**Arabidopsis thaliana AP-1 complex subunit mu-1 (AP1M1)**

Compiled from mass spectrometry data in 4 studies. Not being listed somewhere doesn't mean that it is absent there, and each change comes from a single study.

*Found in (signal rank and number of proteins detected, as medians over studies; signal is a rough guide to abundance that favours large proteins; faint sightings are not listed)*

  root  no. 2900 of 7800 (2 studies, 520 to 5300)
  seed  no. 5200 of 7800 (1 study)

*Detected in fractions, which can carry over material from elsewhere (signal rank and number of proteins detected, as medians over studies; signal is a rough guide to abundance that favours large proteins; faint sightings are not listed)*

  cultured cells, clathrin-coated vesicles  no. 87 of 3400 (1 study)